Title: Autophagy-related protein 8A (ATG8A), Oryza sativa

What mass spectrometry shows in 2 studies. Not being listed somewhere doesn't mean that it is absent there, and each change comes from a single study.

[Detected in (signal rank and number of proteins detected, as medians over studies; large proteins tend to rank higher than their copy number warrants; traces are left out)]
- seed: #2400 of 6000 (1 study)
- seedling: #2700 of 4200 (1 study)
- leaf: #4000 of 7800 (1 study)

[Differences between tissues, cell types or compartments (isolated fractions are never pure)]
- seed vs leaf, in Oryza sativa: 1.9× higher (n=3)